CDDO-Me versus untreated parental human NCI-H1299 lung adenocarcinoma cells: targeted NRF2-pathway panel

Parental NCI-H1299 lung adenocarcinoma cells were treated with CDDO-Me or left untreated. CDDO-Me (bardoxolone methyl) is a synthetic triterpenoid that reacts with cysteines on KEAP1, the adaptor that normally sends NRF2 for degradation, so NRF2 accumulates and activates antioxidant and detoxification genes. Proteins were measured with a targeted mass spectrometry panel anchored by heavy-isotope peptide standards.

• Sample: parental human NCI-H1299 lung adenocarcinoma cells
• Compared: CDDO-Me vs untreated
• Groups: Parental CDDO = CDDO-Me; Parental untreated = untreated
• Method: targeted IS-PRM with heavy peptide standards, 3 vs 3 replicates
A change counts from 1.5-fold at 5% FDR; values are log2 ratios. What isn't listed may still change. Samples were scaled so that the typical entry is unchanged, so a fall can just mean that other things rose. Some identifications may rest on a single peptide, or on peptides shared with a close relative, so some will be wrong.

Of 55 proteins tested, 10 were higher and 2 lower in “Parental CDDO” than in “Parental untreated”.

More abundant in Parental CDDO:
Heme oxygenase 1 (HMOX1) [P09601]: +5.1, 3/3 agree; Sulfiredoxin-1 (SRXN1) [Q9BYN0]: +2.5, 3/3 agree; Cystine/glutamate transporter (SLC7A11) [Q9UPY5]: +2.3, 2/2 agree; Glutamate--cysteine ligase regulatory subunit (GCLM) [P48507]: +1.7, 3/3 agree; Sequestosome-1 (SQSTM1) [Q13501]: +1.7, 3/3 agree; Nuclear factor erythroid 2-related factor 2 (NFE2L2) [Q16236]: +1.5, 3/3 agree; NAD(P)H dehydrogenase [quinone] 1 (NQO1) [P15559]: +1.0, 3/3 agree; Pirin (PIR) [O00625]: +0.8, 3/3 agree; DnaJ homolog subfamily B member 4 (DNAJB4) [Q9UDY4]: +0.7, 3/3 agree; Thioredoxin reductase 1, cytoplasmic (TXNRD1) [Q16881]: +0.6, 3/3 agree.

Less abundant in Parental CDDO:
Phospholipid hydroperoxide glutathione peroxidase GPX4 (GPX4) [P36969]: -1.0, 3/3 agree; Nuclear receptor subfamily 2 group F member 6 (NR2F6) [P10588]: -0.9, 3/3 agree.

Most of the proteins that rise are canonical NRF2 targets, led by heme oxygenase 1. They also include sulfiredoxin, the cystine/glutamate antiporter SLC7A11, the glutamate-cysteine ligase modifier GCLM, NQO1 and thioredoxin reductase 1. NRF2 itself (NFE2L2) rises, as expected when KEAP1-mediated degradation is blocked, while GPX4 falls.